== PADG_05855, SGL domain-containing protein, Paracoccidioides brasiliensis ==

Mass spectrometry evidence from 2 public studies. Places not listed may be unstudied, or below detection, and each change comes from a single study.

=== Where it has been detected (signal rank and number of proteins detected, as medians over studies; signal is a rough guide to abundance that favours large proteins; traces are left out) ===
yeast cells [rank 240 of 1200 (1 study)]
cultured cells [rank 420 of 1800 (1 study)]

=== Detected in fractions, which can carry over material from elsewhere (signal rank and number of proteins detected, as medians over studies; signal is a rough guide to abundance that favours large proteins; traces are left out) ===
cultured cells, extracellular vesicles [rank 190 of 660 (1 study)]